Pseudomonas aeruginosa Putative decarboxylase (PA14_03490)

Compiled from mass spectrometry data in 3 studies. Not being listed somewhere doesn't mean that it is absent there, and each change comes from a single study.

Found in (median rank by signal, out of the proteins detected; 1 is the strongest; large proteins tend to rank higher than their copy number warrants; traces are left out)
- pellicle biofilm | no. 83 of 1800 (1 study)

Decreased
- Pseudomonas aeruginosa UCBPP-PA14 cells in MOPS minimal medium; nutrient-replete growth vs 48 h nitrogen starvation: 16-fold (n=4)
- Pseudomonas aeruginosa PA14 liquid cultures; 3 h vs 1 h of growth: 2.8-fold (n=4)
- Pseudomonas aeruginosa PA14 liquid cultures; 6 h vs 1 h of growth: 2.7-fold (n=4)